== Arabidopsis thaliana F11M15.26 – At1g51400/F5D21_10 ==

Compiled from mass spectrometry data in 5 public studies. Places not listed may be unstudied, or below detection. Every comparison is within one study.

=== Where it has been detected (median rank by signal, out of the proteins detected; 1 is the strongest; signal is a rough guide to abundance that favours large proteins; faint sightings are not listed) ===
  seedling  #2500 of 5300 (2 studies, 2400 to 2600)
  whole plant  #6800 of 10000 (1 study)

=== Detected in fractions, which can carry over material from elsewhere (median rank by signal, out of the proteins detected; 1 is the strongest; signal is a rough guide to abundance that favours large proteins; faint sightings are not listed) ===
  leaf, thylakoid membranes  #130 of 1100 (2 studies, 120 to 140)